== Rala (Ras-related protein Ral-A), Mus musculus (entries 1 to 197 of 395) ==

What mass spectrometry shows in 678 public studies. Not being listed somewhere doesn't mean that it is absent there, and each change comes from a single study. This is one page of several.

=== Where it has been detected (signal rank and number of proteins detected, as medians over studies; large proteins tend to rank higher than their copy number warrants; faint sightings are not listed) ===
hippocampal neurons; #140 of 8000 (1 study)
cultured hippocampal neurons; #280 of 4400 (1 study)
primary neurons; #400 of 9200 (1 study)
brainstem; #410 of 5000 (2 studies, 380 to 430)
pancreatic cancer organoids; #460 of 5100 (1 study)
kidney glomerulus; #620 of 8800 (1 study)
dorsal root ganglion; #580 of 7600 (2 studies, 480 to 690)
cortical neurons; #470 of 4800 (8 studies, middle half 360 to 770)
spinal cord; #400 of 3300 (6 studies, 340 to 1600)
mixed forebrain culture; #410 of 3300 (1 study)
muscle-tendon junction; #430 of 3400 (1 study)
sciatic nerve; #430 of 3300 (3 studies, 410 to 1100)
spinal cord macrophages; #750 of 8400 (1 study)
corpus callosum; #590 of 5100 (2 studies, 500 to 680)
tendon; #510 of 3600 (1 study)
midbrain; #620 of 5100 (1 study)
tenocytes; #690 of 6200 (1 study)
thoracic aorta; #800 of 7900 (1 study)
cortical cultures (Mus musculus with Human alphaherpesvirus 1); #590 of 4100 (1 study)
striatum; #640 of 4700 (11 studies, middle half 460 to 730)
astrocytes; #780 of 6800 (2 studies, 700 to 850)
hypothalamus; #560 of 3600 (8 studies, middle half 480 to 710)
circle of Willis; #620 of 4000 (1 study)
gonadal white adipocytes; #860 of 7600 (1 study)
cerebral cortex; #680 of 4800 (14 studies, middle half 560 to 1000)
spinal cord neural stem cells; #760 of 5400 (1 study)
frontal cortex; #680 of 4200 (3 studies, 480 to 3000)
intestinal crypt (Paneth cell-enriched); #330 of 1000 (1 study)
pluripotent stem cells; #890 of 7000 (1 study)
cortical cultures; #690 of 4200 (1 study)
hippocampus; #690 of 4100 (46 studies, middle half 490 to 990)
brain; #710 of 4400 (44 studies, middle half 530 to 920)
cortex; #540 of 2500 (5 studies, 320 to 1100)
motor cortex; #490 of 2100 (1 study)
cerebellum; #650 of 3600 (11 studies, middle half 490 to 830)
podocytes; #680 of 3500 (1 study)
pancreatic cancer cells; #970 of 7100 (1 study)
ventral mesencephalon; #440 of 1500 (1 study)
liver-recruited macrophages; #800 of 4600 (1 study)
dentate gyrus; #730 of 3800 (2 studies, 600 to 850)
nucleus pulposus; #770 of 4300 (1 study)
medial forebrain bundle; #450 of 1500 (1 study)
caudate putamen; #460 of 1500 (1 study)
neural retina; #950 of 6200 (2 studies, 900 to 990)
pulmonary artery smooth muscle cells; #560 of 2200 (1 study)
small intestine; #930 of 6000 (2 studies, 150 to 1700)
ventral tegmental area; #680 of 3200 (1 study)
thalamus; #870 of 5200 (2 studies, 470 to 1300)
intestinal smooth muscle; #380 of 960 (1 study)
visceral adipose tissue; #970 of 6300 (2 studies, 530 to 1400)
subcutaneous adipose tissue; #960 of 6200 (2 studies, 510 to 1400)
embryonic cerebral cortex; #960 of 6200 (2 studies, 700 to 1200)
cardiac endothelial cells; #580 of 2100 (1 study)
intestinal villus; #400 of 1000 (1 study)
prefrontal cortex; #930 of 5600 (4 studies, 310 to 1500)
small cell lung cancer cells; #950 of 5700 (1 study)
microglia; #950 of 5600 (10 studies, middle half 650 to 1600)
bone marrow-derived macrophages (Mus musculus with Mycobacterium avium); #590 of 2100 (1 study)
epididymal white adipose tissue; #890 of 4800 (3 studies, 840 to 1700)
superior mesenteric artery; #640 of 2400 (1 study)
IMG microglial cells; #1200 of 7700 (2 studies, 460 to 1800)
Hepa 1-6 cells; #1000 of 6100 (2 studies, 820 to 1200)
lung; #970 of 5400 (18 studies, middle half 440 to 1700)
gonadal adipose tissue; #1100 of 6400 (1 study)
medial prefrontal cortex; #650 of 2400 (1 study)
Purkinje cells; #690 of 2600 (1 study)
Neuro-2a cells; #1100 of 6900 (3 studies, 930 to 2600)
spinal cord stem cell cultures; #950 of 4900 (1 study)
mIMCD-3 cells; #970 of 5100 (2 studies, 460 to 1500)
mesangial cells; #810 of 3500 (1 study)
orthotopic ovarian tumor; #420 of 930 (1 study)
subcutaneous white adipose tissue; #1100 of 5900 (2 studies, 980 to 1200)
right ventricle; #980 of 4900 (3 studies, 890 to 2000)
cortical neurons (Mus musculus with West Nile virus); #980 of 4800 (1 study)
glomerular endothelial cells; #900 of 4000 (1 study)
glomeruli; #1400 of 9700 (1 study)
nucleus accumbens; #600 of 1700 (4 studies, 430 to 760)
kidney tubules; #1100 of 6100 (2 studies, 1100 to 1200)
inhibitory forebrain neurons; #890 of 3800 (1 study)
Y1 cells; #860 of 3400 (1 study)
4-cell embryo; #850 of 3300 (2 studies, 850 to 860)
large intestine; #1300 of 7300 (1 study)
Hoxb8-derived macrophages; #1100 of 5100 (2 studies, 710 to 1500)
brown adipose tissue; #900 of 3300 (7 studies, 560 to 1600)
lens; #870 of 3100 (2 studies, 700 to 1000)
liver sinusoidal endothelial cells; #1300 of 6500 (1 study)
adipose tissue; #1300 of 6500 (1 study)
colon epithelium (Mus musculus with Citrobacter rodentium); #1300 of 6300 (1 study)
lens fiber cells; #790 of 2300 (1 study)
pancreatic epithelial cells; #1200 of 5400 (1 study)
cultured microglia; #1400 of 7000 (1 study)
prostate; #940 of 3100 (2 studies, 880 to 1000)
MutuDC cells; #1400 of 6400 (1 study)
glomerulus; #1100 of 4200 (5 studies, 390 to 3600)
left ventricle; #1200 of 4900 (4 studies, 910 to 2000)
hematopoietic progenitor cells; #1400 of 6600 (1 study)
forebrain; #1200 of 4700 (2 studies, 680 to 1700)
bone marrow-derived macrophages; #1300 of 5600 (10 studies, middle half 880 to 2300)
intestinal epithelial cells; #1500 of 7300 (1 study)
cortico-hippocampal neurons; #1100 of 3800 (1 study)
peripheral nerve; #970 of 2900 (1 study)
germinal vesicle oocytes; #1100 of 3800 (2 studies, 900 to 1300)
calvarial osteoblasts; #1300 of 4800 (1 study)
bEnd.3 cells; #1300 of 5300 (2 studies, 1300 to 1400)
gastric epithelial cells; #1200 of 4400 (1 study)
osteoclasts; #1100 of 3400 (1 study)
ML-1 cells; #1600 of 7000 (1 study)
thymus; #1700 of 7800 (3 studies, 1500 to 3200)
cecal submucosal edema; #860 of 2100 (1 study)
hippocampal slice culture; #800 of 1800 (1 study)
retina; #1100 of 3100 (15 studies, middle half 660 to 1400)
γδT17 cells; #1500 of 6100 (1 study)
tibialis anterior muscle; #980 of 2400 (2 studies, 930 to 1000)
C2C12 cells; #1500 of 6100 (2 studies, 760 to 2300)
pancreas; #1700 of 7400 (2 studies)
late 2-cell embryo; #1500 of 5200 (2 studies, 830 to 2100)
brain endothelial cells; #1300 of 4300 (5 studies, 410 to 2600)
C2C12 myotubes; #1200 of 3800 (3 studies, 1200 to 2000)
skeletal muscle; #1200 of 3600 (13 studies, middle half 930 to 1600)
pancreatic islets; #1700 of 7200 (4 studies, 880 to 2900)
skin fibroblasts; #1500 of 5400 (1 study)
MII oocytes; #1500 of 5200 (2 studies, 970 to 2000)
kidney; #1500 of 5100 (24 studies, middle half 1200 to 2100)
RAW264.7 cells (Mus musculus with Streptococcus suis); #1100 of 2800 (1 study)
morula; #1400 of 4300 (2 studies, 1100 to 1600)
RIL-175 cells; #910 of 1900 (1 study)
quadriceps muscle; #1200 of 3100 (3 studies, 580 to 1700)
colon epithelial cells; #1400 of 4700 (5 studies, 1300 to 3200)
heart left ventricle; #1400 of 4600 (4 studies, 1100 to 2200)
heart; #1300 of 3900 (25 studies, middle half 1200 to 1800)
lymph node fibroblastic reticular cells; #1100 of 2800 (1 study)
stomach; #1900 of 7700 (3 studies, 1000 to 2900)
colon; #1400 of 4400 (8 studies, middle half 1200 to 2200)
macrophages; #1600 of 5500 (2 studies, 1400 to 1800)
lung tumor-derived cells; #930 of 1800 (1 study)
bone marrow-derived dendritic cells; #1200 of 2900 (2 studies, 950 to 1400)
cancer-associated fibroblasts; #1600 of 5500 (1 study)
peritoneal macrophages; #1800 of 6800 (1 study)
RAW264.7 cells; #1600 of 5100 (4 studies, 1300 to 2400)
late 1-cell embryo; #1600 of 5200 (2 studies, 880 to 2400)
2-cell embryo; #860 of 1500 (1 study)
pericytes; #1600 of 5000 (1 study)
BV-2 cells; #1800 of 6200 (3 studies, 1200 to 3900)
1-cell embryo; #900 of 1500 (1 study)
natural killer cells; #1600 of 4600 (2 studies, 1200 to 1900)
diaphragm; #1800 of 6100 (1 study)
hepatoma cells; #2200 of 8600 (1 study)
rectus femoris muscle; #1200 of 2700 (1 study)
blastocyst; #1600 of 4400 (3 studies, 1400 to 2000)
dorsal root ganglion macrophages; #1000 of 1900 (1 study)
primary hepatocytes; #1700 of 4900 (2 studies, 1300 to 2000)
cardiac outflow tract; #1900 of 6200 (1 study)
neural stem cells; #1500 of 4000 (3 studies, 980 to 1900)
skeletal muscle fibers; #1000 of 1800 (1 study)
cortical thymic epithelial cells; #1300 of 2900 (1 study)
embryonic fibroblasts; #1800 of 5500 (21 studies, middle half 1200 to 2500)
back skin dermis; #1100 of 1900 (1 study)
cecum; #1600 of 4200 (1 study)
oocytes; #1500 of 3600 (2 studies, 1200 to 1700)
colon (Mus musculus with Citrobacter rodentium); #1700 of 4700 (1 study)
submandibular gland; #1500 of 3900 (1 study)
metaphase II oocytes; #990 of 1600 (1 study)
alveolar type 2 cells; #1500 of 3700 (1 study)
aorta; #1600 of 4400 (3 studies, 1000 to 2200)
alveolar macrophages; #1600 of 4000 (1 study)
full-grown oocytes; #1400 of 3400 (1 study)
tail tendon; #1200 of 2300 (1 study)
cardiomyocytes; #1600 of 3900 (2 studies, 1000 to 2100)
heart infarct border zone; #1400 of 2900 (1 study)
primary myoblasts; #1600 of 4100 (1 study)
oocytes and preimplantation embryos; #1300 of 2600 (1 study)
Paneth cells; #1700 of 4600 (1 study)
muscle; #1500 of 3500 (1 study)
GT1-7 cells; #1600 of 3700 (1 study)
lung tumor; #1800 of 5000 (2 studies, 1200 to 2400)
ear dermis; #1200 of 2000 (1 study)
MEF cells; #1900 of 5100 (1 study)
renal proximal tubule cells; #1200 of 2000 (1 study)
spermatocytes; #2200 of 7000 (1 study)
intestinal organoids; #1800 of 4600 (3 studies, 1400 to 3400)
Paneth cells (Mus musculus with Salmonella enterica); #1800 of 4600 (1 study)
AML12 cells; #1700 of 3900 (2 studies, 1500 to 1800)
splenic red pulp macrophages; #2100 of 6400 (1 study)
spleen; #2300 of 7000 (10 studies, middle half 1600 to 2500)
spermatogonia; #2100 of 5900 (2 studies, 1700 to 2400)
sublingual gland; #1700 of 3900 (1 study)
hippocampal CA pyramidal cell layer; #1700 of 3800 (1 study)
bone marrow neutrophils; #1700 of 3800 (2 studies)
gastrocnemius muscle; #1600 of 3400 (4 studies, 970 to 1800)
KP-1 cells; #1700 of 3600 (1 study)
neuroblastoma tumor; #2500 of 8200 (2 studies, 2200 to 2900)
testis; #2300 of 6600 (6 studies, 690 to 3200)
small intestine epithelium; #1800 of 4200 (2 studies, 1700 to 2000)
saliva; #1500 of 2700 (1 study)
jejunum; #2100 of 5400 (3 studies, 1100 to 3100)
liver; #2000 of 5200 (52 studies, middle half 1700 to 2800)
embryonic stem cells; #2000 of 5000 (23 studies, middle half 1600 to 2300)